Protein abundance in photoheterotrophically grown Chlamydomonas reinhardtii cells (1 to 443 of 1331)

Wild-type Chlamydomonas reinhardtii cells of strain CC-2895 were grown in the light on acetate-containing TAP medium to mid-log phase and harvested at the start of a TOR-inhibitor time course, before the drug could act. Whole-cell protein was analysed by label-free LC-MS/MS. Under these conditions the alga both photosynthesizes and takes up acetate as a carbon source.

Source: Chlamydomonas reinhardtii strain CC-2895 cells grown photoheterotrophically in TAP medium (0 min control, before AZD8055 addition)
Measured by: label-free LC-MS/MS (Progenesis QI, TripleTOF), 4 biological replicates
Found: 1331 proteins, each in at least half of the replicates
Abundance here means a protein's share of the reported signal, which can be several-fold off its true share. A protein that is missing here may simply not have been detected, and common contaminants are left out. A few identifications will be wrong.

Chlorophyll a-b binding protein, chloroplastic (cabII-2): 5.6%; Plastocyanin (PCY1): 2.6%; Ferredoxin (PETF): 2.4%; Ribulose bisphosphate carboxylase large chain (rbcL): 2%; ATP synthase subunit beta, chloroplastic (atpB): 1.7%; Chlorophyll a-b binding protein, chloroplastic (LhcII-1.3): 1.6%; Oxygen evolving enhancer protein 3 (PSBQ): 1.6%; Elongation factor Tu, chloroplastic (CHLRE_12g498600v5): 1.5%; PsbP C-terminal domain-containing protein (CHLRE_12g550850v5): 1.3%; Oxygen-evolving enhancer protein 1 of photosystem II (PSBO): 1.3%; Ribulose bisphosphate carboxylase small subunit, chloroplastic 1 (RBCS1): 1.3%; Chlorophyll a-b binding protein, chloroplastic (LhcII-4): 1.3%; fructose-bisphosphate aldolase (CHLRE_05g234550v5): 1.2%; Photosystem I reaction center subunit III (PSAF): 0.97%; Chlorophyll a-b binding protein, chloroplastic (Lhca1): 0.95%; Glyceraldehyde-3-phosphate dehydrogenase (GAP3): 0.87%; Acyl carrier protein (ACP2): 0.86%; Subunit H of photosystem I (PSAH): 0.86%; Chlorophyll a-b binding protein, chloroplastic (lhcb5): 0.82%; Chlorophyll a-b binding protein, chloroplastic (LHCB4): 0.78%; Photosystem I reaction center subunit II, 20 kDa (PsaD): 0.77%; Carbonic anhydrase (CAH1): 0.71%; Chlorophyll a-b binding protein, chloroplastic (LhcI-4): 0.7%; Photosystem I iron-sulfur center (psaC): 0.68%; Chlorophyll a-b binding protein, chloroplastic (LhcI-3): 0.65%; Chlorophyll a-b binding protein, chloroplastic (LhcI-5): 0.62%; Photosystem I reaction center subunit V, chloroplastic (CHLRE_12g560950v5): 0.61%; Chlorophyll a-b binding protein, chloroplastic (Lhca): 0.6%.
Chlorophyll a-b binding protein, chloroplastic (LHCA9): 0.59%; Cytochrome b559 subunit alpha (psbE): 0.58%; Chlorophyll a-b binding protein, chloroplastic (Lhcb3): 0.58%; Photosystem I 8.1 kDa reaction center subunit IV (PSAE): 0.56%; Photosystem II protein PSBR, chloroplastic (PSBR): 0.55%; Photosystem II D2 protein (psbD): 0.54%; Carbonic anhydrase (ca1): 0.5%; 2-cys peroxiredoxin, chloroplastic (thioredoxin): 0.5%; Chlorophyll a-b binding protein, chloroplastic (LhcI-2): 0.49%; Photosystem II CP43 reaction center protein (psbC): 0.49%; Isocitrate lyase (ICL1): 0.48%; Superoxide dismutase (FSD1): 0.48%; Phosphoglycerate kinase (PGK1): 0.48%; Cytochrome f (petA): 0.47%; Cobalamin-independent methionine synthase (METE): 0.46%; Tubulin beta chain (TUB1): 0.44%; Ferredoxin--NADP reductase, chloroplastic (FNR1): 0.43%; Elongation factor Tu, chloroplastic (tufA): 0.43%; Tubulin alpha chain (TUA1): 0.41%; Photosystem I reaction center subunit N, chloroplastic (psaN): 0.4%; Photosystem I P700 chlorophyll a apoprotein A1 (psaA): 0.4%; Uncharacterized protein (CHLRE_06g263250v5): 0.39%; Photosystem II CP47 reaction center protein (psbB): 0.39%; Phosphoribulokinase (PRK1): 0.38%; Photosystem II protein D1 (psbA): 0.37%; Nucleoside diphosphate kinase (FAP103): 0.36%; Malate dehydrogenase (CHLRE_12g483950v5): 0.35%; Adenosylhomocysteinase (SAH1): 0.35%.
Uncharacterized protein (CHLRE_10g436550v5): 0.34%; Chlorophyll a-b binding protein, chloroplastic (LHCA2): 0.33%; Uncharacterized protein (CHLRE_13g581650v5): 0.33%; Transketolase (TRK1): 0.33%; ATP synthase subunit beta (ATP2): 0.33%; Acidic ribosomal protein P2 (RPP2): 0.32%; 14-3-3 protein (FTT1): 0.3%; Sedoheptulose-1,7-bisphosphatase, chloroplastic (CHLRE_03g185550v5): 0.3%; Histone H4 (HFO2): 0.29%; Ribosomal protein L4 (RPL4): 0.29%; RRM domain-containing protein (CHLRE_09g392350v5): 0.28%; ATP synthase subunit b', chloroplastic (CHLRE_11g481450v5): 0.27%; Elongation factor 2 (EFG2): 0.27%; Cytochrome b6f complex subunit V (PETO): 0.27%; Malate synthase (MS1): 0.26%; Enolase (PGH1): 0.26%; S-adenosylmethionine synthase (CHLRE_06g250200v5): 0.25%; Chloroplast ATP synthase gamma chain (ATPC): 0.25%; Flagellar associated protein (FAP162): 0.25%; Glyceraldehyde-3-phosphate dehydrogenase (CHLRE_12g485150v5): 0.25%; Malate dehydrogenase (MDH2): 0.25%; Cytochrome b6-f complex iron-sulfur subunit (PETC): 0.25%; Pherophorin domain-containing protein (CHLRE_06g258800v5): 0.24%; UDP-Glucose:protein transglucosylase (EZY11): 0.24%; Photosystem I reaction center subunit XI (PSAL): 0.24%; Uncharacterized lumenal polypeptide (ULP1): 0.24%; Peptidyl-prolyl cis-trans isomerase (CYN19-2): 0.23%; CBS domain-containing protein (CHLRE_12g528000v5): 0.22%.
Mg-protoporphyrin IX chelatase (CHLI1): 0.22%; 60S acidic ribosomal protein P0 (RPP0): 0.21%; Geranylgeranyl reductase (CHLRE_01g050950v5): 0.21%; 60S ribosomal protein L7 (CHLRE_12g537800v5): 0.21%; Thiamine thiazole synthase, chloroplastic (THI1): 0.21%; Aconitate hydratase, mitochondrial (CHLRE_01g042750v5): 0.2%; ATP synthase subunit b, chloroplastic (atpF): 0.2%; Adenylyl-sulfate kinase (CHLRE_16g677500v5): 0.2%; Heat shock protein 70A (HSP70A): 0.2%; Adenine nucleotide translocator (ANT1): 0.2%; Acetohydroxy acid isomeroreductase (AAI1): 0.2%; 60S ribosomal protein L13 (RPL13): 0.19%; Acidic ribosomal protein P1 (RPP1): 0.19%; Flagellar associated protein (CHLRE_02g081050v5): 0.19%; Uncharacterized protein (CPLD45): 0.18%; 40S ribosomal protein S3a (CHLRE_13g568650v5): 0.18%; Porphobilinogen deaminase (PBGD1): 0.18%; Core Histone H2A/H2B/H3 domain-containing protein (CHLRE_06g265000v5): 0.18%; ATP synthase subunit alpha (atpA): 0.18%; Ribosomal protein (RPL10a): 0.18%; Vasa intronic gene (VIG1): 0.18%; Glutamine synthetase (GLN2): 0.17%; Dihydrolipoamide acetyltransferase component of pyruvate dehydrogenase complex (CHLRE_03g158900v5): 0.17%; Actin (IDA5): 0.17%; Photosystem I P700 chlorophyll a apoprotein A2 (psaB): 0.17%; Inorganic pyrophosphatase (IPY1): 0.17%; Heat shock protein 70B (HSP70B): 0.17%; Ribosomal protein S14 (RPS14): 0.16%.
40S ribosomal protein S3 (CHLRE_02g102250v5): 0.16%; Mitochondrial substrate carrier protein (CHLRE_16g672650v5): 0.16%; Ribosomal protein L12 (RPL12): 0.16%; Ribosomal protein S18 (RPS18): 0.16%; Protein disulfide-isomerase (PDI): 0.16%; Ribosomal protein S13 (RPS13): 0.16%; Uncharacterized protein (CHLRE_06g294950v5): 0.15%; FAS1 domain-containing protein (CHLRE_09g394200v5): 0.15%; Peptidylprolyl isomerase (FKB12): 0.15%; formate C-acetyltransferase (CHLRE_01g044800v5): 0.15%; Small ribosomal subunit protein uS7 domain-containing protein (CHLRE_06g290950v5): 0.15%; Uncharacterized protein (CHLRE_02g119550v5): 0.15%; Ribosomal protein L23a (RPL23a): 0.15%; Histone H2B (HBV1): 0.15%; Peptidyl-prolyl cis-trans isomerase (CYN20-3): 0.15%; 14-3-3 protein (erb14): 0.14%; Small ribosomal subunit protein uS10 domain-containing protein (CHLRE_16g660150v5): 0.14%; Receptor of activated protein kinase C 1 (RACK1): 0.14%; Acetyl-coenzyme A synthetase (ACS3): 0.14%; CP12 domain-containing protein (CHLRE_08g380250v5): 0.14%; NADPH-protochlorophyllide oxidoreductase (POR): 0.14%; Ribosomal protein S9, component of cytosolic 80S ribosome and 40S small subunit (RPS9): 0.14%; RNA helicase (CHLRE_06g298650v5): 0.14%; Ribosomal protein S19 (RPS19): 0.14%; Vegetative cell wall protein gp1 (CHLRE_09g398900v5): 0.14%; Ribosomal protein S16 (RPS16): 0.14%; Chlorophyll a-b binding protein, chloroplastic (LhcI-1): 0.13%; 40S ribosomal protein S7 (RPS7): 0.13%.
Phosphoenolpyruvate carboxykinase, splice variant (CHLRE_02g141400v5): 0.13%; Ribosomal protein L5 (RPL5): 0.13%; G-strand telomere binding protein 1 (GBP1): 0.13%; Biotin carboxylase (CHLRE_08g359350v5): 0.13%; Low-CO2 inducible protein LCIC (LciC): 0.13%; Voltage-dependent anion-selective channel protein (CHLRE_05g241950v5): 0.13%; Fructose-1,6-bisphosphatase (FBP1): 0.13%; Rhodanese-like Ca-sensing receptor (TEF2): 0.13%; Ribosomal protein L9 (RPL9): 0.13%; LciB (Pmp1): 0.13%; Chaperonin 60B2 (CPN60B2): 0.12%; Phosphoglucomutase (CHLRE_06g278210v5): 0.12%; Low molecular mass early light-induced protein (CHLRE_03g199535v5): 0.12%; Thylakoid lumenal protein (TEF14): 0.12%; Glutamate-1-semialdehyde aminotransferase (GSA): 0.12%; Elongation factor Ts, mitochondrial (EFTS): 0.12%; Chloroplast ATP synthase delta chain (ATPD): 0.12%; Rubisco activase (Rca): 0.12%; Ribosomal eL28/Mak16 domain-containing protein (CHLRE_11g467578v5): 0.12%; Histone H2B (HTB38): 0.12%; Cytochrome b6 (petB): 0.12%; Ribosomal protein S25 (RPS25): 0.12%; Mitochondrial ATP synthase subunit 5, OSCP subunit (ATP5): 0.12%; Ribosomal protein L3 (RPL3): 0.11%; Cytochrome c oxidase subunit (COX90): 0.11%; 40S ribosomal protein SA (CHLRE_10g432800v5): 0.11%; Ribosomal protein L22 (RPL22): 0.11%; Mitochondrial F1F0 ATP synthase associated 45.5 kDa protein (ASA2): 0.11%.
Eukaryotic translation initiation factor 5A (EIF5A): 0.11%; Superoxide dismutase (MSD1): 0.11%; Small ribosomal subunit protein uS5 (CHLRE_01g039250v5): 0.11%; Mitochondrial F1F0 ATP synthase associated 60.6 kDa protein (ASA1): 0.11%; Cytochrome c oxidase subunit II, protein IIb of split subunit (cox2b): 0.11%; Peptidase M24 domain-containing protein (CHLRE_13g604650v5): 0.11%; Plastid ribosomal protein S5 (PRPS5): 0.11%; Dual function alcohol dehydrogenase / acetaldehyde dehydrogenase (ADH1): 0.11%; 3-oxoacyl-[acyl-carrier-protein] synthase (CHLRE_11g467723v5): 0.11%; Citrate synthase (CHLRE_03g149100v5): 0.11%; Serine hydroxymethyltransferase (CHLRE_06g293950v5): 0.11%; Elongation factor G, chloroplastic (CHLRE_02g076250v5): 0.11%; Peptidyl-prolyl cis-trans isomerase (CYN19-3): 0.11%; SRCR domain-containing protein (CHLRE_04g231222v5): 0.1%; Ribosomal protein L6 (RPL6): 0.1%; Ribosomal protein L10 (RPL10): 0.1%; 40S ribosomal protein S4 (RPS4): 0.1%; 40S ribosomal protein S8 (RPS8): 0.1%; 60S ribosomal protein L27 (RPL27): 0.1%; Ribosomal protein L19 (RPL19): 0.1%; Binding protein 1 (BIP1): 0.1%; Peptidyl-prolyl cis-trans isomerase, cyclophilin-type (CYN38): 0.1%; 60S ribosomal protein L18a (RPL18a): 0.1%; Ribosomal protein L26 (RPL26): 0.099%; Cyanobacterial aminoacyl-tRNA synthetase CAAD domain-containing protein (CHLRE_10g433950v5): 0.099%; Ribosomal protein L27a (RPL27a): 0.097%; 40S ribosomal protein S6 (RPS6): 0.097%; NAD(P)-binding domain-containing protein (CHLRE_06g269050v5): 0.096%.
Glucose-1-phosphate adenylyltransferase (STA6): 0.095%; Small ARF-related GTPase (ARFA1A): 0.095%; Plastid-specific ribosomal protein 3 (PSRP-3): 0.095%; Ribosomal protein L14 (RPL14): 0.095%; CR051 protein (CHLRE_03g172000v5): 0.094%; Ribosomal protein L35 (RPL35): 0.094%; 40S ribosomal protein S12 (RPS12): 0.093%; Ubiquinol:cytochrome c oxidoreductase 50 kDa core 1 subunit (QCR1): 0.092%; Thioredoxin (TRXH): 0.091%; 60S ribosomal protein L31 (CHLRE_12g489153v5): 0.091%; Uncharacterized protein (CHLRE_01g002500v5): 0.091%; Chloroplast vesicle-inducing protein in plastids 1 (VIPP1): 0.09%; Calmodulin (CAM1): 0.09%; Alpha-1,4 glucan phosphorylase (PHOA): 0.09%; Phosphoserine aminotransferase (PST1): 0.089%; Mitochondrial cytochrome c oxidase subunit (COX12): 0.089%; ATP synthase epsilon chain, chloroplastic (atpE): 0.089%; NADP-malate dehydrogenase (NADP-mdh): 0.089%; 60S ribosomal protein L36 (RPL36): 0.088%; Phosphoglycerate dehydrogenase (CHLRE_07g344400v5): 0.088%; Chloroplast triosephosphate isomerase (TIM): 0.088%; Adrenodoxin reductase (EZY10): 0.087%; Heat shock protein 90A (HSP90A): 0.087%; 40S ribosomal protein S28 (CHLRE_12g510450v5): 0.086%; 40S ribosomal protein S27 (RPS27-A): 0.086%; TPM domain-containing protein (TEF8): 0.085%; Photosystem I reaction center subunit psaK (PSAK): 0.085%; Uroporphyrinogen decarboxylase (UROD1): 0.084%.
Aminomethyltransferase (CHLRE_03g193750v5): 0.084%; Calreticulin 2, calcium-binding protein (CRT2): 0.084%; Adenylate kinase 3 (ADK3): 0.084%; 38 kDa RNA-binding protein (RB38): 0.084%; 60S ribosomal protein L7a (CHLRE_12g529651v5): 0.083%; Delta-aminolevulinic acid dehydratase (ALAD): 0.083%; Membrane AAA-metalloprotease (FTSH2): 0.083%; Ribosomal protein S29 (RPS29): 0.083%; Mitochondrial F1F0 ATP synthase associated 36.3 kDa protein (ASA3): 0.083%; Inorganic pyrophosphatase (CHLRE_09g394436v5): 0.081%; Phosphoglycerate mutase (CHLRE_06g272050v5): 0.081%; UDP-glucose 6-dehydrogenase (UGD2): 0.081%; Nucleoside diphosphate kinase (CHLRE_07g325734v5): 0.081%; Ribosomal protein L17 (RPL17): 0.08%; Glycine cleavage system H protein (GCSH): 0.08%; CoA carboxyltransferase N-terminal domain-containing protein (CHLRE_12g484000v5): 0.08%; Protein disulfide isomerase (PDI2): 0.08%; Serine hydroxymethyltransferase (shmt): 0.079%; Alanine-glyoxylate transaminase (AGT1): 0.079%; Mitochondrial processing peptidase alpha subunit (MPPA2): 0.078%; Elongation factor EF-3 (CHLRE_04g222700v5): 0.077%; L-ascorbate peroxidase (CHLRE_05g233900v5): 0.077%; Membrane AAA-metalloprotease (FTSH1): 0.077%; adenylate kinase (CHLRE_12g557600v5): 0.076%; Dihydrolipoyl dehydrogenase (CHLRE_01g016514v5): 0.076%; Uncharacterized protein (CGL78): 0.076%; Ribosomal protein S10 (RPS10): 0.076%; Cytochrome b6-f complex subunit 4 (petD): 0.076%.
Ribose-5-phosphate isomerase (RPI1): 0.075%; Ribosomal protein (PRPL1): 0.075%; Mitochondrial cytochrome c oxidase subunit 4, 13 kD (COX4): 0.075%; Mitochondrial F1F0 ATP synthase associated 31.2 kDa protein (ASA4): 0.075%; Coproporphyrinogen III oxidase (Cpx1): 0.075%; Isocitrate dehydrogenase (CHLRE_02g143250v5): 0.074%; Aspartate semialdehyde dehydrogenase (ASSD1): 0.074%; Adenylylphosphosulfate reductase (MET16): 0.074%; 40S ribosomal protein S26 (CHLRE_16g682300v5): 0.074%; Cyanobacterial aminoacyl-tRNA synthetase CAAD domain-containing protein (CHLRE_05g233950v5): 0.074%; Glucose-6-phosphate isomerase (CHLRE_03g175400v5): 0.074%; Plastid ribosomal protein S1 (S1): 0.073%; NAD(P)-binding domain-containing protein (CHLRE_06g300700v5): 0.073%; Acetohydroxyacid dehydratase (AAD1): 0.073%; Pyruvate dehydrogenase E1 component subunit beta (CHLRE_16g677026v5): 0.073%; Vacuolar ATP synthase subunit B (ATPvB): 0.072%; Ribosomal protein L32 (RPL32): 0.071%; F1F0 ATP synthase gamma subunit (ATP3): 0.071%; Glycine cleavage system P protein (GCSP): 0.071%; Rhodanese-like protein (TEF4): 0.071%; Sigma 54 modulation/S30EA ribosomal protein C-terminal domain-containing protein (CHLRE_05g237450v5): 0.07%; Plastid lipid-associated protein/fibrillin conserved domain-containing protein (CHLRE_07g325736v5): 0.07%; Biotin carboxyl carrier protein of acetyl-CoA carboxylase (BCC1): 0.07%; PDZ domain-containing protein (CHLRE_01g031100v5): 0.07%; Light-harvesting complex stress-related protein 1, chloroplastic (LHCSR1): 0.069%; Ribulose-phosphate 3-epimerase (RPE1): 0.069%; Ribosomal protein S15a (RPS15a): 0.069%; Pyruvate dehydrogenase E1 component subunit alpha (CHLRE_02g099850v5): 0.068%.
Catalase (CAT1): 0.068%; Argininosuccinate synthase (AGS1): 0.068%; Ribosomal protein S11 (RPS11): 0.067%; sulfate adenylyltransferase (CHLRE_03g203850v5): 0.067%; Glutamine synthetase (CHLRE_02g113200v5): 0.067%; Chloroplast nucleosome assembly protein-like (cnapl): 0.066%; Centrin (VFL2): 0.066%; Clp R domain-containing protein (CHLRE_43g760497v5): 0.066%; Carbamoyl phosphate synthase arginine-specific large chain, chloroplastic (CHLRE_08g358580v5): 0.066%; Ribosomal protein S15 (RPS15): 0.065%; Glycine--tRNA ligase (CHLRE_05g233800v5): 0.065%; Ribosomal protein S17 (RPS17): 0.065%; Aspartate aminotransferase (AST1): 0.064%; Glucose-1-phosphate adenylyltransferase (CHLRE_13g567950v5): 0.064%; Rieske ferredoxin (CHLRE_02g093650v5): 0.064%; Phosphoglycerate dehydrogenase (CHLRE_07g344550v5): 0.064%; Fe-assimilating protein 2 (FEA2): 0.063%; Ribosomal protein L18 (RPL18): 0.062%; Uncharacterized protein (CHLRE_13g573400v5): 0.062%; NAC-A/B domain-containing protein (CHLRE_15g635600v5): 0.062%; Isopropylmalate dehydratase, large subunit (LEU1L): 0.062%; Alpha-1,4 glucan phosphorylase (PHOB): 0.062%; 1-hydroxy-2-methyl-2-(E)-butenyl 4-diphosphate synthase (HDS1): 0.062%; Nascent polypeptide-associated complex subunit beta (CHLRE_03g213537v5): 0.061%; 60S ribosomal protein L13a (CHLRE_12g532550v5): 0.061%; Vacuolar ATP synthase, subunit A (ATPvA1): 0.06%; Peptidylprolyl isomerase (CHLRE_16g675550v5): 0.06%; Nucleolar protein, component of C/D snoRNPs (NOP1): 0.059%.
Clp R domain-containing protein (CHLRE_10g465550v5): 0.059%; Cytochrome c oxidase 11 kD subunit (COX5C): 0.059%; Polyadenylate-binding protein (CHLRE_01g039300v5): 0.059%; Ribosomal protein L11 (RPL11): 0.059%; Histone H2B (HTB4): 0.058%; Plastid ribosomal protein L3 (PRPL3): 0.058%; Uncharacterized protein (CHLRE_12g534450v5): 0.058%; Methyltransferase (CHLRE_12g500500v5): 0.058%; pyruvate dehydrogenase (acetyl-transferring) (CHLRE_03g194200v5): 0.058%; Peptidylprolyl isomerase (FKB16-3): 0.058%; pyruvate, phosphate dikinase (CHLRE_17g734548v5): 0.057%; Uncharacterized protein (CHLRE_06g285401v5): 0.056%; Large ribosomal subunit protein uL15/eL18 domain-containing protein (CHLRE_14g612450v5): 0.056%; Clp ATPase C-terminal domain-containing protein (CHLRE_02g143307v5): 0.056%; Uncharacterized protein (CHLRE_13g573250v5): 0.056%; Nudix hydrolase domain-containing protein (CHLRE_12g551800v5): 0.056%; Fatty acid photodecarboxylase, chloroplastic (FAP): 0.056%; TNase-like domain-containing protein (CHLRE_01g048150v5): 0.055%; Plastid ribosomal protein S16 (PRPS16): 0.055%; Uncharacterized protein (CHLRE_11g467617v5): 0.054%; Ribosomal protein L30 (RPL30): 0.053%; Plastid ribosomal protein S6 (PRPS6): 0.053%; LL-diaminopimelate aminotransferase (DPA1): 0.053%; 4-hydroxy-3-methylbut-2-enyl diphosphate reductase (IDS1): 0.053%; Chloroplast stem-loop-binding protein (CSP41a): 0.053%; Lipoyl-binding domain-containing protein (CHLRE_01g037850v5): 0.053%; Pherophorin domain-containing protein (CHLRE_09g396100v5): 0.053%; Malonyl-CoA:ACP transacylase (MAT) domain-containing protein (CHLRE_14g621650v5): 0.053%.
Fasciclin-like protein (FAS3): 0.052%; 40S ribosomal protein S24 (RPS24): 0.052%; Lysine--tRNA ligase (CHLRE_03g160500v5): 0.052%; FAD-binding FR-type domain-containing protein (CHLRE_01g000350v5): 0.052%; CR084 protein (CHLRE_10g458550v5): 0.052%; Adenylosuccinate synthetase, chloroplastic (PURA): 0.052%; Chaperonin 10 (CPN10): 0.051%; ADP-ribosylglycohydrolase (CHLRE_11g477950v5): 0.051%; NAD-dependent epimerase/dehydratase (EZY22): 0.051%; ADP,ATP carrier protein (AAA1): 0.051%; Uroporphyrinogen-III synthase (CHLRE_09g409100v5): 0.051%; Mitochondrial chaperonin 60 (cpn60C): 0.051%; 2-hydroxy-3-oxopropionate reductase (CHLRE_06g278148v5): 0.05%; Mg-protoporphyrin IX chelatase (CHLI2): 0.05%; Acetyl-CoA carboxylase (CHLRE_12g519100v5): 0.05%; Uncharacterized protein (CHLRE_09g410250v5): 0.05%; Uncharacterized protein (CHLRE_01g013700v5): 0.05%; Mitochondrial F1F0 ATP synthase, delta subunit (ATP4): 0.049%; FAD-binding domain-containing protein (CHLRE_16g690431v5): 0.049%; Phospho-2-dehydro-3-deoxyheptonate aldolase (SHKA1): 0.049%; Uncharacterized protein (CPLD30): 0.049%; Uncharacterized protein (CHLRE_16g677000v5): 0.049%; 6-phosphogluconolactonase (CHLRE_01g034400v5): 0.048%; Uncharacterized protein (CHLRE_02g081250v5): 0.048%; Histone H2A (HTA10): 0.048%; Uncharacterized protein (CHLRE_01g013350v5): 0.048%; Cytochrome b-c1 complex subunit 7 (QCR7): 0.048%; Uncharacterized protein (CHLRE_10g418450v5): 0.047%.
Rhodanese domain-containing protein (CHLRE_13g602650v5): 0.047%; Adenylosuccinate lyase (CHLRE_13g565450v5): 0.047%; Ascorbate peroxidase (apx1): 0.047%; RNA helicase (CHLRE_10g427700v5): 0.047%; Uncharacterized protein (CHLRE_06g278195v5): 0.047%; Sugar nucleotide epimerase (SNE1): 0.046%; Protein disulfide isomerase (PDI3): 0.046%; NAD(P)H dehydrogenase (quinone) (CHLRE_10g456050v5): 0.045%; Alanine--tRNA ligase (CHLRE_02g143200v5): 0.045%; Carbamoyl phosphate synthase, small subunit (CMPS1): 0.045%; K Homology domain-containing protein (CHLRE_16g672750v5): 0.045%; Mitochondrial F1F0 ATP synthase associated 19.5 kDa protein (ASA7): 0.045%; Uncharacterized protein (CHLRE_04g221400v5): 0.045%; CR057 protein (CHLRE_03g172300v5): 0.045%; pyridoxal 5'-phosphate synthase (glutamine hydrolyzing) (CHLRE_15g643550v5): 0.045%; GTP-binding nuclear protein (RAN1): 0.045%; 20 kDa chaperonin, chloroplastic (CHLRE_08g358562v5): 0.045%; Formate--tetrahydrofolate ligase (CHLRE_13g566000v5): 0.044%; Plastid ribosomal protein L13 (PRPL13): 0.044%; 3-isopropylmalate dehydrogenase (CHLRE_07g325400v5): 0.044%; Uncharacterized protein (CHLRE_03g195388v5): 0.044%; Nucleic acid binding protein (Nab1): 0.044%; High mobility group protein (CHLRE_06g261450v5): 0.044%; DUF1499 domain-containing protein (CPLD48): 0.044%; Heterogeneous nuclear ribonucleoprotein (HNR1): 0.044%; aspartate kinase (CHLRE_10g458500v5): 0.044%; Thylakoid lumenal 17.4 kDa protein, chloroplastic (CHLRE_09g404000v5): 0.043%; 2-isopropylmalate synthase (CHLRE_06g258733v5): 0.043%.
Chaperonin 23 (CPN23): 0.043%; Uncharacterized protein (CHLRE_01g054850v5): 0.043%; N-acetyl-gamma-glutamyl-phosphate reductase (CHLRE_03g146187v5): 0.043%; NADH:ubiquinone oxidoreductase 76 kDa subunit (NUOS1): 0.043%; 38 kDa ribosome-associated protein (Rap38): 0.043%; glutamate synthase (ferredoxin) (CHLRE_12g514050v5): 0.042%; 5,10-methylenetetrahydrofolate dehydrogenase (CHLRE_03g182450v5): 0.042%; GrpE protein homolog (CGE1): 0.042%; Uncharacterized protein (CHLRE_09g393200v5): 0.042%; V-type proton ATPase subunit G (ATPvG): 0.042%; Ribosomal protein L34 (RPL34): 0.042%; Flagellar associated protein (CHLRE_02g077800v5): 0.042%; MGS-like domain-containing protein (CHLRE_12g537581v5): 0.042%; Nucleosome assembly protein (CHLRE_09g416350v5): 0.042%; Isopropylmalate dehydratase, small subunit (LEU1S): 0.041%; Mitochondrial ribosomal protein L29 (MRPL29): 0.041%; Uncharacterized protein (CHLRE_12g535851v5): 0.041%; Ribosomal protein L35a (RPL35a): 0.041%; 30S ribosomal protein S15 (PRPS15): 0.041%; 3-oxoacyl-[acyl-carrier-protein] reductase (CHLRE_12g495850v5): 0.04%; EF-hand domain-containing protein (CHLRE_01g016300v5): 0.04%; Acetyl CoA synthetase (ACS2): 0.04%; ATP-dependent Clp protease proteolytic subunit (CLPP5): 0.04%; Uncharacterized protein (CHLRE_03g200250v5): 0.04%; S-(hydroxymethyl)glutathione dehydrogenase (CHLRE_12g543350v5): 0.04%; 40S ribosomal protein S21 (RPS21): 0.04%; Pherophorin domain-containing protein (CHLRE_14g620600v5): 0.039%; Uncharacterized protein (CHLRE_07g321400v5): 0.039%.
UDP-D-glucuronic acid decarboxylase (GAD1): 0.039%; Inositol phosphatase-like protein (THF1): 0.039%; Alpha-SNAP (SNAPA1): 0.039%; Vacuolar ATP synthase subunit E (ATPvE): 0.039%; Acyl-coa-binding protein (CHLRE_02g118850v5): 0.039%; 1-deoxy-D-xylulose-5-phosphate synthase (dxs): 0.038%; Plastid ribosomal protein L28 (PRPL28): 0.038%; Transaldolase (TAL2): 0.038%; Acetyl-CoA acyltransferase (ATO1): 0.038%; Peptidyl-prolyl cis-trans isomerase (CYN20-2): 0.037%; Soluble inorganic pyrophosphatase (IPY3): 0.037%; Heat shock protein 90B (HSP90B): 0.037%; Uncharacterized protein (CHLRE_06g258700v5): 0.037%; Plastid ribosomal protein S20 (PRPS20): 0.037%; 3,8-divinyl protochlorophyllide a 8-vinyl reductase (DVR1): 0.036%; Adenosine kinase (CHLRE_03g204601v5): 0.036%; Plastid ribosomal protein L10 (PRPL10): 0.036%; Peptidyl-prolyl cis-trans isomerase (CHLRE_06g284900v5): 0.036%; Dihydrolipoyl dehydrogenase (GCSL): 0.036%; Large ribosomal subunit protein uL2c (rpl2): 0.036%; asparagine--tRNA ligase (CHLRE_03g193800v5): 0.036%; Plastid ribosomal protein L19 (PRPL19): 0.036%; Uncharacterized protein (CHLRE_01g061077v5): 0.036%.

Photosynthetic proteins dominate the top of the list: light-harvesting chlorophyll a-b binding proteins, photosystem I and II subunits, plastocyanin, ferredoxin and Rubisco. Isocitrate lyase and acetyl-CoA synthetase are also detected, consistent with growth on acetate through the glyoxylate cycle.